== yxiS (Uncharacterized protein YxiS) in Bacillus subtilis ==

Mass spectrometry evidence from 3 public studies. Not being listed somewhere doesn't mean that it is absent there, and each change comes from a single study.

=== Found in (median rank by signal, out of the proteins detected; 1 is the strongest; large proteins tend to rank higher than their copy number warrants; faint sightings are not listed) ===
- cultured cells; #880 of 1800 (1 study)

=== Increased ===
- Bacillus subtilis PY79 wild-type cells; 3% ethanol (60 min) vs untreated: quantified only in WT ethanol (n=3)

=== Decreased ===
- pellicle biofilm of Bacillus subtilis NCIB 3610; 20 h vs 8 h of biofilm growth: 1.8-fold (n=3)